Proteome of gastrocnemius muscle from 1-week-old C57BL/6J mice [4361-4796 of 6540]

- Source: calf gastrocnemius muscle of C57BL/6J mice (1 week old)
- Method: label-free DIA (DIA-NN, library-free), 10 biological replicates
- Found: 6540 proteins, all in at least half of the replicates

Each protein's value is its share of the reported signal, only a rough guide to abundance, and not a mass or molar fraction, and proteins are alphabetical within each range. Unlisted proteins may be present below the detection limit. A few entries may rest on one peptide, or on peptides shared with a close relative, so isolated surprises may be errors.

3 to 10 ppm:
- RIKEN cDNA 0610012G03 gene (0610012G03Rik)
- 4-aminobutyrate aminotransferase, mitochondrial (Abat)
- Multidrug resistance-associated protein 1 (Abcc1)
- 1-acylglycerol-3-phosphate O-acyltransferase ABHD5 (Abhd5)
- Arf-GAP with coiled-coil, ANK repeat and PH domain-containing protein 2 (Acap2)
- Acyl-coenzyme A thioesterase 1 (Acot1)
- Disintegrin and metalloproteinase domain-containing protein 17 (Adam17)
- Actin filament-associated protein 1-like 1 (Afap1l1)
- Actin filament-associated protein 1-like 2 (Afap1l2)
- 1-acyl-sn-glycerol-3-phosphate acyltransferase alpha (Agpat1)
- 1-acyl-sn-glycerol-3-phosphate acyltransferase delta (Agpat4)
- A-kinase anchor protein 5 (Akap5)
- A kinase (PRKA) anchor protein 6 (Akap6)
- Retinal dehydrogenase 2 (Aldh1a2)
- Arachidonate 5-lipoxygenase-activating protein (Alox5ap)
- E3 ubiquitin-protein ligase AMFR (Amfr)
- Anaphase-promoting complex subunit 5 (Anapc5)
- Serine/threonine-protein phosphatase 6 regulatory ankyrin repeat subunit A (Ankrd28)
- Ankyrin repeat domain-containing protein 31 (Ankrd31)
- Anthrax toxin receptor 1 (Antxr1)
- AP-3 complex subunit sigma-1 (Ap3s1)
- Brefeldin A-inhibited guanine nucleotide-exchange protein 1 (Arfgef1)
- Brefeldin A-inhibited guanine nucleotide-exchange protein 2 (Arfgef2)
- Rho GTPase-activating protein 29 (Arhgap29)
- Rho GTPase-activating protein 35 (Arhgap35)
- Rho guanine nucleotide exchange factor 17 (Arhgef17)
- Protein ARK2N (Ark2n)
- ADP-ribosylation factor-like protein 15 (Arl15)
- Ankyrin repeat and SOCS box protein 6 (Asb6)
- Tether containing UBX domain for GLUT4 (Aspscr1)
- Arginyl-tRNA--protein transferase 1 (Ate1)
- Tyrosine-protein kinase receptor UFO (Axl)
- BAR/IMD domain-containing adapter protein 2 (Baiap2)
- BCAS3 microtubule associated cell migration factor (Bcas3)
- Branched-chain alpha-ketoacid dehydrogenase kinase (Bckdk)
- Bcl-2-like protein 1 (Bcl2l1)
- Mitochondrial chaperone BCS1 (Bcs1l)
- BMP-2-inducible protein kinase (Bmp2k)
- Lys-63-specific deubiquitinase BRCC36 (Brcc3)
- Protein bassoon (Bsn)
- Complement C1s-1 subcomponent (C1s1)
- E3 ubiquitin-protein ligase CBL (Cbl)
- Coiled-coil domain-containing 121, retrogene 1 (Ccdc121rt1)
- Coiled-coil domain-containing protein 8 homolog (Ccdc8)
- Coiled-coil domain-containing protein 86 (Ccdc86)
- CD59A glycoprotein (Cd59a)
- Cell death-inducing p53-target protein 1 (Cdip1)
- Cyclin-dependent kinase 1 (Cdk1)
- Cyclin-dependent kinase 4 (Cdk4)
- Cyclin-dependent kinase 6 (Cdk6)
- Cell adhesion molecule CEACAM2 (Ceacam2)
- Cadherin EGF LAG seven-pass G-type receptor 1 (Celsr1)
- Cell surface hyaluronidase (Cemip2)
- Centromere-associated protein E (Cenpe)
- Ceramide synthase 2 (Cers2)
- Cilia- and flagella-associated protein 20 (Cfap20)
- Chromatin assembly factor 1 subunit A (Chaf1a)
- Chromosome alignment-maintaining phosphoprotein 1 (Champ1)
- Cholesin (Chlsn)
- Charged multivesicular body protein 6 (Chmp6)
- Chondrolectin (Chodl)
- H(+)/Cl(-) exchange transporter 5 (Clcn5)
- C-type lectin domain family 10 member A (Clec10a)
- C-type lectin domain family 2 member D (Clec2d)
- UMP-CMP kinase 2, mitochondrial (Cmpk2)
- CCR4-NOT transcription complex subunit 10 (Cnot10)
- CCR4-NOT transcription complex subunit 9 (Cnot9)
- CB1 cannabinoid receptor-interacting protein 1 (Cnrip1)
- Conserved oligomeric Golgi complex subunit 4 (Cog4)
- Collagen alpha-1(XXVIII) chain (Col28a1)
- COMM domain-containing protein 10 (Commd10)
- Heme A synthase COX15 (Cox15)
- Cleavage and polyadenylation specificity factor subunit 2 (Cpsf2)
- Histone lysine acetyltransferase CREBBP (Crebbp)
- Quinone oxidoreductase-like protein 1 (Cryzl1)
- Casein kinase I isoform gamma-3 (Csnk1g3)
- Catenin alpha-3 (Ctnna3)
- CTP synthase 2 (Ctps2)
- CUE domain-containing protein 1 (Cuedc1)
- Pre-mRNA-splicing factor CWC22 homolog (Cwc22)
- Cytochrome b-245 chaperone 1 (Cybc1)
- CYFIP-related Rac1 interactor A (Cyria)
- Disheveled-associated activator of morphogenesis 1 (Daam1)
- DDB1- and CUL4-associated factor 6 (Dcaf6)
- dCTP pyrophosphatase 1 (Dctpp1)
- DET1- and DDB1-associated protein 1 (Dda1)
- DENN domain-containing protein 4C (Dennd4c)
- Deoxyribose-phosphate aldolase (Dera)
- Dehydrogenase/reductase SDR family member 7B (Dhrs7b)
- Protein diaphanous homolog 1 (Diaph1)
- Dipeptidyl peptidase 2 (Dpp7)
- Desmoglein-2 (Dsg2)
- Nondiscriminating glutamyl-tRNA synthetase EARS2, mitochondrial (Ears2)
- ER degradation-enhancing alpha-mannosidase-like protein 3 (Edem3)
- Selenocysteine-specific elongation factor (Eefsec)
- EF-hand domain-containing family member C2 (Efhc2)
- EH domain-binding protein 1 (Ehbp1)
- Eukaryotic translation initiation factor 2 subunit 3, Y-linked (Eif2s3y)
- Neutrophil elastase (Elane)
- Transcription elongation factor 1 homolog (Elof1)
- Embigin (Emb)
- EMILIN-3 (Emilin3)
- Glutamyl aminopeptidase (Enpep)
- Ectonucleotide pyrophosphatase/phosphodiesterase family member 1 (Enpp1)
- Transcriptional regulator ERG (Erg)
- Transcription factor ETV6 (Etv6)
- Exocyst complex component 1 (Exoc1)
- Exocyst complex component 3 (Exoc3)
- Exocyst complex component 5 (Exoc5)
- Coagulation factor XIII B chain (F13b)
- Acyl-CoA (8-3)-desaturase (Fads1)
- Protein FAM171A2 (Fam171a2)
- Fatty acyl-CoA reductase 1 (Far1)
- Filamin-binding LIM protein 1 (Fblim1)
- Fermitin family homolog 3 (Fermt3)
- Fasciculation and elongation protein zeta-2 (Fez2)
- Filamin A-interacting protein 1-like (Filip1l)
- Fragile X messenger ribonucleoprotein 1 (Fmr1)
- Forkhead box protein K1 (Foxk1)
- Tyrosine-protein kinase FRK (Frk)
- FERM domain-containing protein 4A (Frmd4a)
- GRB2-associated-binding protein 1 (Gab1)
- UDP-glucose 4-epimerase (Gale)
- Polypeptide N-acetylgalactosaminyltransferase 1 (Galnt1)
- Growth arrest-specific protein 7 (Gas7)
- Glutamine amidotransferase-like class 1 domain-containing protein 1 (Gatd1)
- Guanylate-binding protein 9 (Gbp9)
- Glycerophosphodiester phosphodiesterase 1 (Gde1)
- Lysophospholipase D GDPD1 (Gdpd1)
- ADP-ribosylation factor-binding protein GGA2 (Gga2)
- Gamma-glutamyl hydrolase (Ggh)
- Glomulin (Glmn)
- Glia maturation factor gamma (Gmfg)
- Glucosamine-6-phosphate deaminase 2 (Gnpda2)
- Glycerol-3-phosphate acyltransferase 1, mitochondrial (Gpam)
- G patch domain-containing protein 11 (Gpatch11)
- Beta-adrenergic receptor kinase 1 (Grk2)
- Glycogen synthase kinase-3 alpha (Gsk3a)
- General transcription factor 3C polypeptide 4 (Gtf3c4)
- GTP-binding protein 4 (Gtpbp4)
- H-2 class I histocompatibility antigen, K-B alpha chain (H2-K1)
- Histidine--tRNA ligase, mitochondrial (Hars2)
- Histone acetyltransferase type B catalytic subunit (Hat1)
- HCLS1-associated protein X-1 (Hax1)
- Haloacid dehalogenase-like hydrolase domain-containing 5 (Hdhd5)
- Protein HEG homolog 1 (Heg1)
- Protein HGH1 homolog (Hgh1)
- Hypermethylated in cancer 2 protein (Hic2)
- Hypoxia-inducible factor 1-alpha inhibitor (Hif1an)
- High mobility group protein HMGI-C (Hmga2)
- Homer protein homolog 3 (Homer3)
- Inactive hydroxysteroid dehydrogenase-like protein 1 (Hsdl1)
- Heat shock 70 kDa protein 13 (Hspa13)
- Insulin-like growth factor 2 mRNA-binding protein 2 (Igf2bp2)
- Insulin-like growth factor-binding protein 2 (Igfbp2)
- Immunoglobulin heavy variable V1-42 (Ighv1-42)
- Immunoglobulin heavy variable 6-3 (Ighv6-3)
- Immunoglobulin kappa variable 4-57 (Igkv4-57)
- Immunoglobulin kappa variable 6-32 (Igkv6-32)
- Immunoglobulin kappa chain variable 9-120 (Igkv9-120)
- NF-kappa-B essential modulator (Ikbkg)
- Inositol polyphosphate 1-phosphatase (Inpp1)
- Integrator complex subunit 1 (Ints1)
- Iron-sulfur cluster assembly 1 homolog, mitochondrial (Isca1)
- E3 ubiquitin-protein ligase Itchy (Itch)
- Integrin beta-4 (Itgb4)
- Inositol 1,4,5-trisphosphate-gated calcium channel ITPR2 (Itpr2)
- Junctional cadherin 5-associated protein (Jcad)
- Bifunctional arginine demethylase and lysyl-hydroxylase JMJD6 (Jmjd6)
- Katanin p60 ATPase-containing subunit A-like 1 (Katnal1)
- BTB/POZ domain-containing protein KCTD5 (Kctd5)
- ER lumen protein-retaining receptor 1 (Kdelr1)
- Kelch-like ECH-associated protein 1 (Keap1)
- KH domain-containing, RNA-binding, signal transduction-associated protein 3 (Khdrbs3)
- Protein KTI12 homolog (Kti12)
- Kynurenine--oxoglutarate transaminase 1 (Kyat1)
- Ribosomal biogenesis protein LAS1L (Las1l)
- Inner nuclear membrane protein Man1 (Lemd3)
- Leukemia inhibitory factor receptor (Lifr)
- DNA ligase 1 (Lig1)
- LLGL scribble cell polarity complex component 2 (Llgl2)
- Leiomodin-1 (Lmod1)
- LRP2-binding protein (Lrp2bp)
- Leucine-rich repeat-containing protein 40 (Lrrc40)
- Latent-transforming growth factor beta-binding protein 3 (Ltbp3)
- LYR motif-containing protein 2 (Lyrm2)
- Melanoma-associated antigen D1 (Maged1)
- Microtubule-associated protein 1 light chain 3 alpha (Map1lc3a)
- Microtubule-associated protein 2 (Map2)
- MAP/microtubule affinity-regulating kinase 3 (Mark3)
- Matrilin-4 (Matn4)
- Mini-chromosome maintenance complex-binding protein (Mcmbp)
- Mediator of DNA damage checkpoint protein 1 (Mdc1)
- NADP-dependent malic enzyme, mitochondrial (Me3)
- Mediator of RNA polymerase II transcription subunit 4 (Med4)
- MIF4G domain-containing protein (Mif4gd)
- Methylmalonic aciduria type A homolog, mitochondrial (Mmaa)
- Matrix metalloproteinase-14 (Mmp14)
- 72 kDa type IV collagenase (Mmp2)
- Matrix metalloproteinase-9 (Mmp9)
- Myeloid cell nuclear differentiation antigen-like protein (Mndal)
- MOB kinase activator 2 (Mob2)
- U3 small nucleolar ribonucleoprotein protein MPP10 (Mphosph10)
- M-phase phosphoprotein 6 (Mphosph6)
- Double-strand break repair protein MRE11 (Mre11)
- Large ribosomal subunit protein uL10m (Mrpl10)
- Large ribosomal subunit protein bL20m (Mrpl20)
- Large ribosomal subunit protein bL33m (Mrpl33)
- Large ribosomal subunit protein mL48 (Mrpl48)
- Large ribosomal subunit protein mL52 (Mrpl52)
- Large ribosomal subunit protein mL63 (Mrpl57)
- Small ribosomal subunit protein uS11m (Mrps11)
- DNA mismatch repair protein Msh6 (Msh6)
- Translation initiation factor IF-3, mitochondrial (Mtif3)
- Myotubularin (Mtm1)
- Myotubularin-related protein 9 (Mtmr9)
- Myosin-IIIb (Myo3b)
- Unconventional myosin-Va (Myo5a)
- Mitotic-spindle organizing protein 2 (Mzt2)
- N-alpha-acetyltransferase 35, NatC auxiliary subunit (Naa35)
- Aminopeptidase NAALADL1 (Naaladl1)
- Nucleus accumbens-associated protein 1 (Nacc1)
- NAD kinase 2, mitochondrial (Nadk2)
- RNA cytidine acetyltransferase (Nat10)
- Nuclear cap-binding protein subunit 3 (Ncbp3)
- Nuclear receptor corepressor 2 (Ncor2)
- Necdin (Ndn)
- Protein arginine methyltransferase NDUFAF7, mitochondrial (Ndufaf7)
- Negative elongation factor A (Nelfa)
- Neogenin (Neo1)
- Nuclear factor NF-kappa-B p105 subunit (Nfkb1)
- Protein NipSnap homolog 3B (Nipsnap3b)
- 28S rRNA (cytosine-C(5))-methyltransferase (Nop2)
- Nitric oxide synthase-interacting protein (Nosip)
- RNA-binding protein Nova-2 (Nova2)
- Protein N-terminal asparagine amidohydrolase (Ntan1)
- Uridine diphosphate glucose pyrophosphatase NUDT14 (Nudt14)
- Nuclear pore complex protein Nup88 (Nup88)
- NTF2-related export protein 1 (Nxt1)
- Protein odr-4 homolog (Odr4)
- Protein OS-9 (Os9)
- MLV-related proviral Env polyprotein (P10404)
- Protein PALS1 (Pals1)
- Partitioning defective 3 homolog (Pard3)
- Poly(ADP-ribose) glycohydrolase (Parg)
- Presenilin-associated rhomboid-like protein, mitochondrial (Parl)
- Protein mono-ADP-ribosyltransferase PARP9 (Parp9)
- Pre-B-cell leukemia transcription factor 1 (Pbx1)
- Protocadherin gamma C3 (Pcdhgc3)
- PCI domain-containing protein 2 (Pcid2)
- Programmed cell death protein 2 (Pdcd2)
- Platelet-derived growth factor receptor beta (Pdgfrb)
- Piezo-type mechanosensitive ion channel component 1 (Piezo1)
- GPI-anchor transamidase component PIGT (Pigt)
- Phosphatidylinositol 3-kinase regulatory subunit alpha (Pik3r1)
- Type 1 phosphatidylinositol 4,5-bisphosphate 4-phosphatase (Pip4p1)
- Lysosomal phospholipase A and acyltransferase (Pla2g15)
- 1-phosphatidylinositol 4,5-bisphosphate phosphodiesterase (Plcb4)
- 1-phosphatidylinositol 4,5-bisphosphate phosphodiesterase gamma-1 (Plcg1)
- Pleckstrin homology domain-containing family F member 1 (Plekhf1)
- Inactive phospholipid phosphatase 7 (Plpp7)
- Bifunctional polynucleotide phosphatase/kinase (Pnkp)
- DNA polymerase epsilon subunit 3 (Pole3)
- DNA-directed RNA polymerases I and III subunit RPAC1 (Polr1c)
- DNA-directed RNA polymerases I, II, and III subunit RPABC3 (Polr2h)
- DNA-directed RNA polymerases I, II, and III subunit RPABC5 (Polr2l)
- Serum paraoxonase/arylesterase 1 (Pon1)
- Serum paraoxonase/arylesterase 2 (Pon2)
- Serum paraoxonase/lactonase 3 (Pon3)
- Popeye domain-containing protein 1 (Popdc1)
- Serine/threonine-protein phosphatase with EF-hands 2 (Ppef2)
- Ppfia1 protein (Ppfia1)
- Peptidyl-prolyl cis-trans isomerase-like 3 (Ppil3)
- Serine/threonine-protein phosphatase 1 regulatory subunit 10 (Ppp1r10)
- Nuclear inhibitor of protein phosphatase 1 (Ppp1r8)
- Serine/threonine-protein phosphatase 2A 65 kDa regulatory subunit A beta isoform (Ppp2r1b)
- 3222402P14Rik protein (Ppp2r3a)
- Serine/threonine-protein phosphatase 4 regulatory subunit 3A (Ppp4r3a)
- Protein kinase C beta type (Prkcb)
- Serine/threonine-protein kinase D2 (Prkd2)
- Serine/threonine-protein kinase PRP4 homolog (Prp4k)
- Pre-mRNA-splicing factor 18 (Prpf18)
- Ribose-phosphate diphosphokinase (Prps1l1)
- Phosphoribosyl pyrophosphate synthase-associated protein 1 (Prpsap1)
- Protein PRRC2B (Prrc2b)
- 26S proteasome non-ATPase regulatory subunit 10 (Psmd10)
- Phosphatidylglycerophosphatase and protein-tyrosine phosphatase 1 (Ptpmt1)
- Tyrosine-protein phosphatase non-receptor type 12 (Ptpn12)
- Tyrosine-protein phosphatase non-receptor type 23 (Ptpn23)
- Tyrosine-protein phosphatase non-receptor type 9 (Ptpn9)
- Receptor-type tyrosine-protein phosphatase F (Ptprf)
- Receptor-type tyrosine-protein phosphatase mu (Ptprm)
- Uncharacterized protein C1orf50 homolog (Q5EBG8)
- Uncharacterized protein C3orf18 homolog (Q8BGK9)
- Uncharacterized protein CXorf49 homolog (Q9D454)
- Ras-related protein Rab-33B (Rab33b)
- Geranylgeranyl transferase type-2 subunit beta (Rabggtb)
- DNA repair protein RAD50 (Rad50)
- mRNA export factor (Rae1)
- Ras-related protein Rap-2a (Rap2a)
- RAS p21 protein activator 1 (Rasa1)
- Ras association domain-containing protein 2 (Rassf2)
- Retinoblastoma-binding protein 5 (Rbbp5)
- RNA-binding protein 15 (Rbm15)
- Pre-mRNA-splicing factor RBM22 (Rbm22)
- RNA-binding protein 7 (Rbm7)
- Recombining binding protein suppressor of hairless (Rbpj)
- Calcipressin-1 (Rcan1)
- Retinol dehydrogenase 11 (Rdh11)
- Reversion-inducing cysteine-rich protein with Kazal motifs (Reck)
- RAB11-binding protein RELCH (Relch)
- Antiviral innate immune response receptor RIG-I (Rigi)
- Serine/threonine-protein kinase RIO3 (Riok3)
- Ribonuclease H2 subunit A (Rnaseh2a)
- Ring finger protein 113A2 (Rnf113a2)
- RNA-binding protein Ro60 (RO60)
- Rho-associated protein kinase 1 (Rock1)
- RNA polymerase II-associated protein 3 (Rpap3)
- Ribose-5-phosphate isomerase (Rpia)
- Ribosomal protein S6 kinase alpha-5 (Rps6ka5)
- Ribosomal protein S6 kinase beta-2 (Rps6kb2)
- Repetin (Rptn)
- RRP12-like protein (Rrp12)
- Regulatory solute carrier protein family 1 member 1 (Rsc1a1)
- Arginine/serine-rich coiled-coil protein 2 (Rsrc2)
- NAD(P)H oxidoreductase RTN4IP1, mitochondrial (Rtn4ip1)
- Protein RUFY3 (Rufy3)
- Retinoic acid receptor RXR-alpha (Rxra)
- Protein Smaug homolog 1 (Samd4a)
- Splicing factor, arginine/serine-rich 19 (Scaf1)
- Scavenger receptor class A member 5 (Scara5)
- Scavenger receptor class F member 2 (Scarf2)
- Sodium channel protein type 2 subunit alpha (Scn2a)
- SCY1-like protein 2 (Scyl2)
- Stromal cell-derived factor 2 (Sdf2)
- Stromal cell-derived factor 2-like protein 1 (Sdf2l1)
- Protein transport protein Sec23B (Sec23b)
- Protein sel-1 homolog 1 (Sel1l)
- Selenoprotein N (Selenon)
- Septin-6 (Septin6)
- Serine incorporator 3 (Serinc3)
- Glia-derived nexin (Serpine2)
- Swi5-dependent recombination DNA repair protein 1 homolog (Sfr1)
- Secreted frizzled-related protein 1 (Sfrp1)
- Splicing factor, suppressor of white-apricot homolog (Sfswap)
- Epsilon-sarcoglycan (Sgce)
- Sphingosine-1-phosphate phosphatase 1 (Sgpp1)
- Heparan N-sulfatase (Sgsh)
- Protein Shroom2 (Shroom2)
- SID1 transmembrane family member 2 (Sidt2)
- NAD-dependent protein deacylase sirtuin-5, mitochondrial (Sirt5)
- Mitochondrial nicotinamide adenine dinucleotide transporter SLC25A51 (Slc25a51)
- Long-chain fatty acid transport protein 4 (Slc27a4)
- Adenosine 3'-phospho 5'-phosphosulfate transporter 1 (Slc35b2)
- Zinc transporter ZIP10 (Slc39a10)
- Stromal membrane-associated protein 2 (Smap2)
- SWI/SNF-related matrix-associated actin-dependent regulator of chromatin subfamily D member 2 (Smarcd2)
- Small integral membrane protein 11 (Smim11)
- Small integral membrane protein 12 (Smim12)
- Small integral membrane protein 8 (Smim8)
- Sphingomyelin phosphodiesterase 4 (Smpd4)
- Sorting nexin-16 (Snx16)
- VPS10 domain-containing receptor SorCS2 (Sorcs2)
- Transcription factor Sp1 (Sp1)
- Sphingosine kinase 2 (Sphk2)
- Stefin-3 (Stfa3)
- CST complex subunit STN1 (Stn1)
- Syntaxin-18 (Stx18)
- Syntaxin-5 (Stx5)
- Pre-mRNA-splicing factor SYF2 (Syf2)
- Symplekin (Sympk)
- Synergin gamma (Synrg)
- TGF-beta-activated kinase 1 and MAP3K7-binding protein 1 (Tab1)
- Transgelin-3 (Tagln3)
- Protein TANC1 (Tanc1)
- TBC1 domain family member 13 (Tbc1d13)
- TBC1 domain family member 4 (Tbc1d4)
- TBC1 domain family member 5 (Tbc1d5)
- V-type proton ATPase subunit a (Tcirg1)
- Tudor domain-containing protein 3 (Tdrd3)
- Transcription elongation factor, mitochondrial (Tefm)
- CST complex subunit TEN1 (Ten1)
- Testis-expressed protein 264 homolog (Tex264)
- Tuftelin-interacting protein 11 (Tfip11)
- L-threonine aldolase (Tha1)
- Threonine synthase-like 2 (Thnsl2)
- THO complex subunit 6 homolog (Thoc6)
- Translation machinery-associated protein 16 (Tma16)
- Transmembrane protein 223 (Tmem223)
- Transmembrane protein 41B (Tmem41b)
- Trimethyllysine dioxygenase, mitochondrial (Tmlhe)
- Traf2 and NCK-interacting protein kinase (Tnik)
- Trinucleotide repeat-containing gene 6B protein (Tnrc6b)
- DNA topoisomerase 3-beta-1 (Top3b)
- TOX high mobility group box family member 4 (Tox4)
- Thiopurine S-methyltransferase (Tpmt)
- TraB domain-containing protein (Trabd)
- T cell receptor alpha joining 38 (Traj38)
- Trafficking kinesin-binding protein 1 (Trak1)
- Trafficking protein particle complex subunit 12 (Trappc12)
- Trafficking protein particle complex subunit 6B (Trappc6b)
- Trafficking protein particle complex 8 (Trappc8)
- Tetraspanin-15 (Tspan15)
- Tetraspanin-31 (Tspan31)
- Tetratricopeptide repeat protein 4 (Ttc4)
- Tubulin--tyrosine ligase (Ttl)
- Thioredoxin-like protein 4A (Txnl4a)
- Thioredoxin reductase 2, mitochondrial (Txnrd2)
- Ubiquitin-associated protein 1 (Ubap1)
- Upstream-binding protein 1 (Ubp1)
- E3 ubiquitin-protein ligase UBR3 (Ubr3)
- Uridine phosphorylase 1 (Upp1)
- Ubiquitin carboxyl-terminal hydrolase 19 (Usp19)
- Small subunit processome component 20 homolog (Utp20)
- Vesicle-associated membrane protein 7 (Vamp7)
- Synaptic vesicle membrane protein VAT-1 homolog-like (Vat1l)
- Deubiquitinating protein VCPIP1 (Vcpip1)
- Vacuolar protein sorting-associated protein 18 homolog (Vps18)
- Vacuolar protein sorting-associated protein 26C (Vps26c)
- VPS35 endosomal protein-sorting factor-like (Vps35l)
- Serine/threonine-protein kinase VRK1 (Vrk1)
- von Willebrand factor (Vwf)
- WASH complex subunit 4 (Washc4)
- WW domain-binding protein 4 (Wbp4)
- Serine/threonine-protein kinase WNK2 (Wnk2)
- Exportin-T (Xpot)
- 5'-3' exoribonuclease 1 (Xrn1)
- YTH domain-containing family protein 1 (Ythdf1)
- Zinc finger C2HC domain-containing protein 1A (Zc2hc1a)
- Zinc finger CCCH type-containing 7B (Zc3h7b)
- Zinc finger C3HC-type protein 1 (Zc3hc1)
- Zinc finger CCHC domain-containing protein 9 (Zcchc9)
- Zinc finger E-box-binding homeobox 2 (Zeb2)
- Zinc finger FYVE domain-containing protein 16 (Zfyve16)
- Zinc finger protein 593 (Znf593)
- Zinc finger protein 638 (Znf638)